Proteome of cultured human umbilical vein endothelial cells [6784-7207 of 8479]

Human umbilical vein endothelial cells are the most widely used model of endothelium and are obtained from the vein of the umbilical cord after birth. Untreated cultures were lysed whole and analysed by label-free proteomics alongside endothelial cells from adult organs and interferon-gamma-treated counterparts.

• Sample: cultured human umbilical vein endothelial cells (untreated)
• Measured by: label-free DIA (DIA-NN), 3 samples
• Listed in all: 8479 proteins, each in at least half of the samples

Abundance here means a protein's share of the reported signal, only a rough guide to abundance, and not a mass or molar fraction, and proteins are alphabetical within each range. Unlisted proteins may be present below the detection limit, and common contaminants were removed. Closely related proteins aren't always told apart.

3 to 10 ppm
• ACAD11 Acyl-CoA dehydrogenase family member 11
• ACOT11 Acyl-coenzyme A thioesterase 11
• ACSL5 Long-chain-fatty-acid--CoA ligase 5
• ACTN2 Alpha-actinin-2
• ADAM23 Disintegrin and metalloproteinase domain-containing protein 23
• ADCY4 Adenylate cyclase type 4
• AEBP1 Adipocyte enhancer-binding protein 1
• AKTIP AKT-interacting protein
• ALAS1 5-aminolevulinate synthase, non-specific, mitochondrial
• ALG10/ALG10B Dol-P-Glc:Glc(2)Man(9)GlcNAc(2)-PP-Dol alpha-1,2-glucosyltransferase
• ALG14 UDP-N-acetylglucosamine transferase subunit ALG14
• ALKBH7 Alpha-ketoglutarate-dependent dioxygenase alkB homolog 7, mitochondrial
• ALKBH8 tRNA (carboxymethyluridine(34)-5-O)-methyltransferase ALKBH8
• AMMECR1L AMMECR1-like protein
• ANKRD27 Ankyrin repeat domain-containing protein 27
• ANKRD39 Ankyrin repeat domain-containing protein 39
• AP4B1 AP-4 complex subunit beta-1
• APBB1 Amyloid beta precursor protein binding family B member 1
• APEX2 DNA-(apurinic or apyrimidinic site) endonuclease 2
• ARF1 ADP-ribosylation factor 1
• ARFGEF3 Brefeldin A-inhibited guanine nucleotide-exchange protein 3
• ARHGAP22 Rho GTPase-activating protein 22
• ARHGAP26 Rho GTPase-activating protein 26
• ARHGAP4 Rho GTPase-activating protein 4
• ARL14EP ARL14 effector protein
• ARL5B ADP-ribosylation factor-like protein 5B
• ARMC5 Armadillo repeat-containing protein 5
• ARSK Arylsulfatase K
• ASB3 Ankyrin repeat and SOCS box protein 3
• ASB6 Ankyrin repeat and SOCS box protein 6
• ASPHD2 Aspartate beta-hydroxylase domain-containing protein 2
• ASXL2 Putative Polycomb group protein ASXL2
• ATF6B Cyclic AMP-dependent transcription factor ATF-6 beta
• ATP7A Copper-transporting ATPase 1
• ATXN1 Ataxin-1
• BAP1 Ubiquitin carboxyl-terminal hydrolase BAP1
• BBS9 Protein PTHB1
• BCL2L2 Bcl-2-like protein 2
• BMP2 Bone morphogenetic protein 2
• BNIP3 BCL2/adenovirus E1B 19 kDa protein-interacting protein 3
• BRD9 Bromodomain-containing protein 9
• BTBD10 BTB/POZ domain-containing protein 10
• BTBD19 BTB/POZ domain-containing protein 19
• BTN3A3 Butyrophilin subfamily 3 member A3
• C18orf32 UPF0729 protein C18orf32
• C1GALT1C1 C1GALT1-specific chaperone 1
• C1orf21 Uncharacterized protein C1orf21
• C1R Complement C1r subcomponent
• C2orf69 Mitochondrial protein C2orf69
• C3 Complement C3
• CACNB3 Voltage-dependent L-type calcium channel subunit beta-3
• CADPS2 Calcium-dependent secretion activator 2
• CALCOCO1 Calcium-binding and coiled-coil domain-containing protein 1
• CARD10 Caspase recruitment domain-containing protein 10
• CARNMT1 Carnosine N-methyltransferase
• CASC3 Protein CASC3
• CASP9 Caspase-9
• CASTOR1 Cytosolic arginine sensor for mTORC1 subunit 1
• CBFA2T2 Protein CBFA2T2
• CBX6 Chromobox protein homolog 6
• CCDC117 Coiled-coil domain-containing protein 117
• CCDC186 Coiled-coil domain-containing protein 186
• CCDC40 Coiled-coil domain-containing protein 40
• CCNB1 G2/mitotic-specific cyclin-B1
• CCNL2 Cyclin-L2
• CDA Cytidine deaminase
• CDAN1 Codanin-1
• CDC37L1 Hsp90 co-chaperone Cdc37-like 1
• CDK2AP1 Cyclin-dependent kinase 2-associated protein 1
• CDK5RAP1 Mitochondrial tRNA methylthiotransferase CDK5RAP1
• CENATAC Centrosomal AT-AC splicing factor
• CEP44 Centrosomal protein of 44 kDa
• CFLAR CASP8 and FADD-like apoptosis regulator
• CHAF1A Chromatin assembly factor 1 subunit A
• CHSY1 Chondroitin sulfate synthase 1
• CHTF18 Chromosome transmission fidelity protein 18 homolog
• CIT Citron Rho-interacting kinase
• CLCN6 H(+)/Cl(-) exchange transporter 6
• CMTR2 Cap-specific mRNA (nucleoside-2'-O-)-methyltransferase 2
• COP1 E3 ubiquitin-protein ligase COP1
• CPE Carboxypeptidase E
• CPXM2 Inactive carboxypeptidase-like protein X2
• CSF1 Macrophage colony-stimulating factor 1
• CTH Cystathionine gamma-lyase
• CWC25 Pre-mRNA-splicing factor CWC25 homolog
• CWF19L2 CWF19-like protein 2
• CYP2U1 Cytochrome P450 2U1
• DCAF11 DDB1- and CUL4-associated factor 11
• DCP2 m7GpppN-mRNA hydrolase
• DCUN1D4 DCN1-like protein 4
• DDX55 ATP-dependent RNA helicase DDX55
• DDX60L Probable ATP-dependent RNA helicase DDX60-like
• DENND4A C-myc promoter-binding protein
• DENND4B DENN domain-containing protein 4B
• DENND5A DENN domain-containing protein 5A
• DEPDC5 GATOR1 complex protein DEPDC5
• DGAT1 Diacylglycerol O-acyltransferase 1
• DGUOK Deoxyguanosine kinase, mitochondrial
• DHRS3 Short-chain dehydrogenase/reductase 3
• DHX32 Putative pre-mRNA-splicing factor ATP-dependent RNA helicase DHX32
• DNAJB5 DnaJ homolog subfamily B member 5
• DOCK5 Dedicator of cytokinesis protein 5
• DOP1B Protein DOP1B
• DPH6 Diphthine--ammonia ligase
• DPYD Dihydropyrimidine dehydrogenase [NADP(+)]
• DROSHA Ribonuclease 3
• DSN1 Kinetochore-associated protein DSN1 homolog
• DTNA Dystrobrevin alpha
• DUS1L tRNA-dihydrouridine(16/17) synthase [NAD(P)(+)]-like
• DUSP6 Dual specificity protein phosphatase 6
• EEF1AKMT1 EEF1A lysine methyltransferase 1
• EFNB3 Ephrin-B3
• EIF4E3 Eukaryotic translation initiation factor 4E type 3
• EPB41L4A Band 4.1-like protein 4A
• ERBB2 Receptor tyrosine-protein kinase erbB-2
• ERICH1 Glutamate-rich protein 1
• ERO1B ERO1-like protein beta
• ESS2 Splicing factor ESS-2 homolog
• EVI5L EVI5-like protein
• FAM107A Actin-associated protein FAM107A
• FAM111A Serine protease FAM111A
• FAM8A1 Protein FAM8A1
• FARP2 FERM, ARHGEF and pleckstrin domain-containing protein 2
• FBXL19 F-box/LRR-repeat protein 19
• FBXW11 F-box/WD repeat-containing protein 11
• FBXW8 F-box/WD repeat-containing protein 8
• FERRY3 Ferry endosomal RAB5 effector complex subunit 3
• FGFR1 Fibroblast growth factor receptor 1
• FOSL2 Fos-related antigen 2
• FOXP4 Forkhead box protein P4
• GAB1 GRB2-associated-binding protein 1
• GAB2 GRB2-associated-binding protein 2
• GALNT6 Polypeptide N-acetylgalactosaminyltransferase 6
• GAS6 Growth arrest-specific protein 6
• GATA6 Transcription factor GATA-6
• GDPD1 Lysophospholipase D GDPD1
• GDPGP1 GDP-D-glucose phosphorylase 1
• GGACT Gamma-glutamylaminecyclotransferase
• GIPC3 PDZ domain-containing protein GIPC3
• GLI3 Transcriptional activator GLI3
• GPATCH2 G patch domain-containing protein 2
• GPATCH4 G patch domain-containing protein 4
• GPRC5A Retinoic acid-induced protein 3
• GPRIN1 G protein-regulated inducer of neurite outgrowth 1
• GRB14 Growth factor receptor-bound protein 14
• GSTCD Glutathione S-transferase C-terminal domain-containing protein
• GTF2H2C General transcription factor IIH subunit 2-like protein
• GTPBP3 5-taurinomethyluridine-[tRNA] synthase subunit GTPB3, mitochondrial
• GUCY1A1 Guanylate cyclase soluble subunit alpha-1
• GULP1 PTB domain-containing engulfment adapter protein 1
• HABP2 Factor VII-activating protease
• HAUS2 HAUS augmin-like complex subunit 2
• HAUS3 HAUS augmin-like complex subunit 3
• HAUS7 HAUS augmin-like complex subunit 7
• HAUS8 HAUS augmin-like complex subunit 8
• HEATR6 HEAT repeat-containing protein 6
• HECA Headcase protein homolog
• HELLS Lymphoid-specific helicase
• HEMK2 Methyltransferase HEMK2
• HGFAC Hepatocyte growth factor activator serine protease
• HHEX Hematopoietically-expressed homeobox protein HHEX
• HOMER1 Homer protein homolog 1
• HOXB4 Homeobox protein Hox-B4
• HPS3 BLOC-2 complex member HPS3
• HPSE Heparanase
• HSP90AA4P Putative heat shock protein HSP 90-alpha A4
• HVCN1 Voltage-gated hydrogen channel 1
• ICA1 Islet cell autoantigen 1
• IDS Iduronate 2-sulfatase
• IFI30 Gamma-interferon-inducible lysosomal thiol reductase
• IFNGR1 Interferon gamma receptor 1
• IFT172 Intraflagellar transport protein 172 homolog
• IFT20 Intraflagellar transport protein 20 homolog
• IFT74 Intraflagellar transport protein 74 homolog
• IFT81 Intraflagellar transport protein 81 homolog
• IGSF8 Immunoglobulin superfamily member 8
• IL1RL1 Interleukin-1 receptor-like 1
• IL3RA Interleukin-3 receptor subunit alpha
• ILRUN Protein ILRUN
• ING1 Inhibitor of growth protein 1
• INO80 Chromatin-remodeling ATPase INO80
• IRF2 Interferon regulatory factor 2
• IRF6 Interferon regulatory factor 6
• JMJD1C Probable JmjC domain-containing histone demethylation protein 2C
• JMJD7 Bifunctional peptidase and (3S)-lysyl hydroxylase JMJD7
• KALRN Kalirin
• KANSL3 KAT8 regulatory NSL complex subunit 3
• KAT6A Histone acetyltransferase KAT6A
• KBTBD7 Kelch repeat and BTB domain-containing protein 7
• KCT2 Keratinocyte-associated transmembrane protein 2
• KCTD1 BTB/POZ domain-containing protein KCTD1
• KCTD17 BTB/POZ domain-containing protein KCTD17
• KDELR1 ER lumen protein-retaining receptor 1
• KDM6A Lysine-specific demethylase 6A
• KDM8 Bifunctional peptidase and arginyl-hydroxylase JMJD5
• KIF16B Kinesin-like protein KIF16B
• KIFC1 Kinesin-like protein KIFC1
• KIT Mast/stem cell growth factor receptor Kit
• KLHDC8B Kelch domain-containing protein 8B
• KLHL36 Kelch-like protein 36
• KLHL7 Kelch-like protein 7
• KRTDAP Keratinocyte differentiation-associated protein
• LARP1B La-related protein 1B
• LATS1 Serine/threonine-protein kinase LATS1
• LETMD1 LETM1 domain-containing protein 1
• LGALSL Galectin-related protein
• LIN9 Protein lin-9 homolog
• LRCH2 Leucine-rich repeat and calponin homology domain-containing protein 2
• LRRC8E Volume-regulated anion channel subunit LRRC8E
• LY75 Lymphocyte antigen 75
• LYSMD3 LysM and putative peptidoglycan-binding domain-containing protein 3
• MANEA Glycoprotein endo-alpha-1,2-mannosidase
• MAP2K5 Dual specificity mitogen-activated protein kinase kinase 5
• MAP2K7 Dual specificity mitogen-activated protein kinase kinase 7
• MAPK11 Mitogen-activated protein kinase 11
• MAST3 Microtubule-associated serine/threonine-protein kinase 3
• MED28 Mediator of RNA polymerase II transcription subunit 28
• METTL15 12S rRNA N(4)-cytidine methyltransferase METTL15
• METTL21A Protein N-lysine methyltransferase METTL21A
• MEX3A RNA-binding protein MEX3A
• MFSD12 Major facilitator superfamily domain-containing protein 12
• MIB1 E3 ubiquitin-protein ligase MIB1
• MICA MHC class I polypeptide-related sequence A
• MINDY1 Ubiquitin carboxyl-terminal hydrolase MINDY-1
• MITD1 MIT domain-containing protein 1
• MKNK2 MAP kinase-interacting serine/threonine-protein kinase 2
• MNT Max-binding protein MNT
• MSL1 Male-specific lethal 1 homolog
• MSL2 E3 ubiquitin-protein ligase MSL2
• MSL3 MSL complex subunit 3
• MTFR1 Mitochondrial fission regulator 1
• MTMR3 Phosphatidylinositol-3,5-bisphosphate 3-phosphatase MTMR3
• MYO9A Unconventional myosin-IXa
• NAF1 H/ACA ribonucleoprotein complex non-core subunit NAF1
• NBR1 Next to BRCA1 gene 1 protein
• NCAPD3 Condensin-2 complex subunit D3
• NCAPG2 Condensin-2 complex subunit G2
• NCAPH2 Condensin-2 complex subunit H2
• NDUFV3 NADH dehydrogenase [ubiquinone] flavoprotein 3, mitochondrial
• NEIL2 Endonuclease 8-like 2
• NFATC3 Nuclear factor of activated T-cells, cytoplasmic 3
• NFATC4 Nuclear factor of activated T-cells, cytoplasmic 4
• NFIA Nuclear factor 1 A-type
• NFIX Nuclear factor 1 X-type
• NFX1 Transcriptional repressor NF-X1
• NOPCHAP1 NOP protein chaperone 1
• NOX4 NADPH oxidase 4
• NPDC1 Neural proliferation differentiation and control protein 1
• NRDE2 Nuclear exosome regulator NRDE2
• NSD3 Histone-lysine N-methyltransferase NSD3
• NSL1 Kinetochore-associated protein NSL1 homolog
• NSMAF Protein FAN
• NSRP1 Nuclear speckle splicing regulatory protein 1
• NUF2 Kinetochore protein Nuf2
• NXT1 NTF2-related export protein 1
• OBSL1 Obscurin-like protein 1
• OLFML3 Olfactomedin-like protein 3
• OSBPL6 Oxysterol-binding protein-related protein 6
• OSGEPL1 tRNA N6-adenosine threonylcarbamoyltransferase, mitochondrial
• PAK1 Serine/threonine-protein kinase PAK 1
• PANK2 Pantothenate kinase 2, mitochondrial
• PARL Presenilin-associated rhomboid-like protein, mitochondrial
• PARP2 Poly [ADP-ribose] polymerase 2
• PAXIP1 PAX-interacting protein 1
• PCNX3 Pecanex-like protein 3
• PDCD7 Programmed cell death protein 7
• PDK1 [Pyruvate dehydrogenase (acetyl-transferring)] kinase isozyme 1, mitochondrial
• PDSS2 All trans-polyprenyl-diphosphate synthase PDSS2
• PEX16 Peroxisomal membrane protein PEX16
• PEX6 Peroxisomal ATPase PEX6
• PHC3 Polyhomeotic-like protein 3
• PHF20L1 PHD finger protein 20-like protein 1
• PHF21A PHD finger protein 21A
• PHLDA1 Pleckstrin homology-like domain family A member 1
• PHLDA2 Pleckstrin homology-like domain family A member 2
• PI4K2B Phosphatidylinositol 4-kinase type 2-beta
• PIAS2 E3 SUMO-protein ligase PIAS2
• PIGN GPI ethanolamine phosphate transferase 1
• PIK3CB Phosphatidylinositol 4,5-bisphosphate 3-kinase catalytic subunit beta isoform
• PIK3IP1 Phosphoinositide-3-kinase-interacting protein 1
• PKIA cAMP-dependent protein kinase inhibitor alpha
• PLCL1 Inactive phospholipase C-like protein 1
• PLXNB1 Plexin-B1
• POLE4 DNA polymerase epsilon subunit 4
• POLR3H DNA-directed RNA polymerase III subunit RPC8
• POLRMT DNA-directed RNA polymerase, mitochondrial
• POMT2 Protein O-mannosyl-transferase 2
• PPP1R37 Protein phosphatase 1 regulatory subunit 37
• PPP2R3A Serine/threonine-protein phosphatase 2A regulatory subunit B'' subunit alpha
• PRC1 Protein regulator of cytokinesis 1
• PRDM10 PR domain zinc finger protein 10
• PRKAB2 5'-AMP-activated protein kinase subunit beta-2
• PRMT2 Protein arginine N-methyltransferase 2
• PRR14L Protein PRR14L
• PRTFDC1 Phosphoribosyltransferase domain-containing protein 1
• PRXL2C Peroxiredoxin-like 2C
• PTGS2 Prostaglandin G/H synthase 2
• PUS7L Pseudouridylate synthase PUS7L
• PWWP2A PWWP domain-containing protein 2A
• PWWP3A PWWP domain-containing DNA repair factor 3A
• R3HDM1 R3H domain-containing protein 1
• RAD9A Cell cycle checkpoint control protein RAD9A
• RASSF8 Ras association domain-containing protein 8
• RAVER2 Ribonucleoprotein PTB-binding 2
• RBL2 Retinoblastoma-like protein 2
• RCCD1 RCC1 domain-containing protein 1
• RECQL5 ATP-dependent DNA helicase Q5
• RFX2 DNA-binding protein RFX2
• RGPD5 RANBP2-like and GRIP domain-containing protein 5/6
• RHBDF2 Inactive rhomboid protein 2
• RIC8B Chaperone Ric-8B
• RIPK3 Receptor-interacting serine/threonine-protein kinase 3
• RLIM E3 ubiquitin-protein ligase RLIM
• RNF170 E3 ubiquitin-protein ligase RNF170
• RNF220 E3 ubiquitin-protein ligase RNF220
• RNF41 E3 ubiquitin-protein ligase NRDP1
• RP9 Retinitis pigmentosa 9 protein
• RSBN1 Lysine-specific demethylase 9
• RUFY2 RUN and FYVE domain-containing protein 2
• RYBP RING1 and YY1-binding protein
• SAMD4A Protein Smaug homolog 1
• SAP30L Histone deacetylase complex subunit SAP30L
• SARAF Store-operated calcium entry-associated regulatory factor
• SAV1 Protein salvador homolog 1
• SCARF2 Scavenger receptor class F member 2
• SDCBP2 Syntenin-2
• SELENOW Selenoprotein W
• SEMA3F Semaphorin-3F
• SEPSECS O-phosphoseryl-tRNA(Sec) selenium transferase
• SETD1B Histone-lysine N-methyltransferase SETD1B
• SFXN4 Sideroflexin-4
• SGK3 Serine/threonine-protein kinase Sgk3
• SGPP1 Sphingosine-1-phosphate phosphatase 1
• SH3BP5 SH3 domain-binding protein 5
• SIGIRR Single Ig IL-1-related receptor
• SIMC1 SUMO-interacting motif-containing protein 1
• SIPA1L1 Signal-induced proliferation-associated 1-like protein 1
• SLC1A1 Excitatory amino acid transporter 3
• SLC25A16 Solute carrier family 25 member 16
• SLC25A30 Kidney mitochondrial carrier protein 1
• SLC25A40 Mitochondrial glutathione transporter SLC25A40
• SLC30A5 Proton-coupled zinc antiporter SLC30A5
• SLC35F2 Solute carrier family 35 member F2
• SLC39A1 Zinc transporter ZIP1
• SLC39A3 Zinc transporter ZIP3
• SLC41A3 Solute carrier family 41 member 3
• SLC4A10 Sodium-driven chloride bicarbonate exchanger
• SLC7A6OS Probable RNA polymerase II nuclear localization protein SLC7A6OS
• SLU7 Pre-mRNA-splicing factor SLU7
• SMPDL3A Cyclic GMP-AMP phosphodiesterase SMPDL3A
• SNED1 Sushi, nidogen and EGF-like domain-containing protein 1
• SNRNP48 U11/U12 small nuclear ribonucleoprotein 48 kDa protein
• SOX17 Transcription factor SOX-17
• SPAG1 Sperm-associated antigen 1
• SPRYD3 SPRY domain-containing protein 3
• SRSF8 Serine/arginine-rich splicing factor 8
• ST3GAL6 Type 2 lactosamine alpha-2,3-sialyltransferase
• ST6GALNAC4 Alpha-N-acetyl-neuraminyl-2,3-beta-galactosyl-1,3-N-acetyl-galactosaminide alpha-2,6-sialyltransferase
• STAB2 Stabilin-2
• STIM2 Stromal interaction molecule 2
• STOML1 Stomatin-like protein 1
• STXBP4 Syntaxin-binding protein 4
• SUPT20H Transcription factor SPT20 homolog
• SUPT3H Transcription initiation protein SPT3 homolog
• SYNGR1 Synaptogyrin-1
• SYT11 Synaptotagmin-11
• TAPT1 Transmembrane anterior posterior transformation protein 1 homolog
• TAX1BP1 Tax1-binding protein 1
• TBC1D2 TBC1 domain family member 2A
• TBC1D9 TBC1 domain family member 9
• TCEA2 Transcription elongation factor A protein 2
• TCP11L2 T-complex protein 11-like protein 2
• TEAD1 Transcriptional enhancer factor TEF-1
• TENT2 Poly(A) RNA polymerase GLD2
• TGS1 Trimethylguanosine synthase
• THAP12 52 kDa repressor of the inhibitor of the protein kinase
• THSD1 Thrombospondin type-1 domain-containing protein 1
• THSD7A Thrombospondin type-1 domain-containing protein 7A
• TIMMDC1 Complex I assembly factor TIMMDC1, mitochondrial
• TLK2 Serine/threonine-protein kinase tousled-like 2
• TLN2 Talin-2
• TMEM163 Transmembrane protein 163
• TMEM175 Endosomal/lysosomal proton channel TMEM175
• TMEM177 Transmembrane protein 177
• TNFAIP1 BTB/POZ domain-containing adapter for CUL3-mediated RhoA degradation protein 2
• TNFAIP8 Tumor necrosis factor alpha-induced protein 8
• TRAF3 TNF receptor-associated factor 3
• TRANK1 TPR and ankyrin repeat-containing protein 1
• TRAPPC6A Trafficking protein particle complex subunit 6A
• TRIM46 Tripartite motif-containing protein 46
• TRIM59 Tripartite motif-containing protein 59
• TRMT11 tRNA (guanine(10)-N(2))-methyltransferase TRMT11
• TRNAU1AP tRNA selenocysteine 1-associated protein 1
• TRPV4 Transient receptor potential cation channel subfamily V member 4
• TSC1 Hamartin
• TSTD2 Thiosulfate sulfurtransferase/rhodanese-like domain-containing protein 2
• TTC33 Tetratricopeptide repeat protein 33
• TULP3 Tubby-related protein 3
• TXNDC11 Thioredoxin domain-containing protein 11
• TXNL4B Thioredoxin-like protein 4B
• UGCG Ceramide glucosyltransferase
• ULK1 Serine/threonine-protein kinase ULK1
• UNC93B1 Protein unc-93 homolog B1
• USHBP1 Harmonin-binding protein USHBP1
• USP33 Ubiquitin carboxyl-terminal hydrolase 33
• USP36 Ubiquitin carboxyl-terminal hydrolase 36
• USP38 Ubiquitin carboxyl-terminal hydrolase 38
• VPS54 Vacuolar protein sorting-associated protein 54
• WDR83 WD repeat domain-containing protein 83
• WRN Bifunctional 3'-5' exonuclease/ATP-dependent helicase WRN
• WWC2 Protein WWC2
• YAF2 YY1-associated factor 2
• YJU2B Probable splicing factor YJU2B
• ZBTB33 Transcriptional regulator Kaiso
• ZFAND2B AN1-type zinc finger protein 2B
• ZFAND3 AN1-type zinc finger protein 3
• ZFYVE27 Protrudin
• ZNF280C Zinc finger protein 280C
• ZNF316 Zinc finger protein 316
• ZNF48 Zinc finger protein 48
• ZNF592 Zinc finger protein 592
• ZNHIT6 Box C/D snoRNA protein 1
• ZNRF2 E3 ubiquitin-protein ligase ZNRF2
• ZSCAN18 Zinc finger and SCAN domain-containing protein 18